**Small polar metabolites in human thigh muscle biopsies from the uncooled control leg (HILIC negative-mode LC-MS)**

Volunteers received 15 minutes of ice-cup cryotherapy on one thigh, and the other leg served as an untreated control. Two hours later a biopsy was taken from the thigh muscle of each leg, minced and snap-frozen in liquid nitrogen. This page covers muscle from the control leg, profiled for polar metabolites by hydrophilic interaction chromatography with negative-mode mass spectrometry.

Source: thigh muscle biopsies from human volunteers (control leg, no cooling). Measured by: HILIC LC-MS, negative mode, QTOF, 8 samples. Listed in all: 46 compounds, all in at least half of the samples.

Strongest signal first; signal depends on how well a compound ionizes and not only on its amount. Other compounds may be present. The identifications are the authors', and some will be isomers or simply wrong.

Taurine; Glutamine; Valine; Glucose 6-phosphate; Palmitic acid; Stearic acid; IMP; Creatine; Glutamic acid; Alanine; Histidine.
Oleic acid; Pantothenic acid; Glucose; Glutathione; Proline; Glycerol 3-phosphate; Glutathione disulfide; Asparagine; Phosphocreatine; Phenylalanine; Inosine.
Lysine; Gluconic acid; Tyrosine; Threonine; Serine; Homocysteic acid; Hypoxanthine; Phosphoserine; Citrulline; Arginine; Uric acid: found in 6 of 8.
Methionine; Tryptophan; UDP-N-acetylglucosamine; Aspartic acid; UDP-glucose; UTP; UDP-glucuronic acid; Phenylpyruvic acid; UDP; GMP; GDP.
Phosphoenolpyruvic acid: found in 7 of 8; N-Acetylglucosamine 1-phosphate.

Taurine and glutamine lead the list, consistent with their place among the most plentiful free small molecules in skeletal muscle, and energy-related metabolites such as glucose 6-phosphate, IMP and creatine also rank high. Signal depends on how well each compound ionizes as well as on its amount, so ranks between compounds are only approximate. Phosphocreatine and ATP are easily broken down between biopsy and freezing, which can lower phosphocreatine and raise IMP and inosine relative to living muscle.